== CL 16:0_16:1_18:1_18:2 ==

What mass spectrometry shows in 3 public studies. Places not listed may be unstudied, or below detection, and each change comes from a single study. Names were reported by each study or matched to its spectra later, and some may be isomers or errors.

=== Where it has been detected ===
  U2OS cells (Homo sapiens); 1 study
  kidney (Mus musculus); 1 study
  liver (Mus musculus); 1 study

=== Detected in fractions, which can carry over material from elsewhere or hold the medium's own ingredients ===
  skeletal muscle, mitochondria (Mus musculus); 1 study